cmk, Cytidylate kinase, Pseudomonas aeruginosa [Q9HZ70]

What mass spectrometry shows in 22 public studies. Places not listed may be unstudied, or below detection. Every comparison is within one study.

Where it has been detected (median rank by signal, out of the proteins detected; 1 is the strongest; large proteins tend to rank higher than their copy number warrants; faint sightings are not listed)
  cultured cells  no. 830 of 2700 (18 studies, middle half 710 to 1300)
  cultured cells (Pseudomonas aeruginosa with Pseudomonas phage phiKZ)  no. 1200 of 3000 (2 studies, 840 to 1600)
  intracellular in epithelial cells (Pseudomonas aeruginosa with Homo sapiens)  no. 1600 of 4200 (1 study)
  cultured cells (Pseudomonas aeruginosa with Pseudomonas phage WCHPA-P1)  no. 1600 of 3400 (1 study)

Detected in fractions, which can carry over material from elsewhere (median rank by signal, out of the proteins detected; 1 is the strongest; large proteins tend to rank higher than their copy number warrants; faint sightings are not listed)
  cultured cells, soluble fraction  no. 630 of 2200 (1 study)

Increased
  oxaborole-resistant mutant 7 vs wild type — Pseudomonas aeruginosa cultured in LB medium to early stationary phase — 1.7-fold (n=4)
  oxaborole-resistant mutant 11 vs wild type — Pseudomonas aeruginosa cultured in LB medium to early stationary phase — 1.8-fold (n=4)
  nutrient-replete growth vs 48 h nitrogen starvation — Pseudomonas aeruginosa UCBPP-PA14 cells in MOPS minimal medium — 3.3-fold (n=4)

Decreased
  carbenicillin (4 h) vs untreated 4 h control — Pseudomonas aeruginosa clinical isolate LESB58 grown in cation-adjusted Mueller-Hinton broth — 3.4-fold (n=4)
  piperacillin (4 h) vs untreated 4 h control — Pseudomonas aeruginosa clinical isolate LESB58 grown in cation-adjusted Mueller-Hinton broth — 2-fold (n=4)

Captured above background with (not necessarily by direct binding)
  heme probe IW39 vs DMSO, cells grown in minimal medium — probe-labelled, biotin-enriched proteins from Pseudomonas aeruginosa PAO1 cells — 2.8-fold (n=4)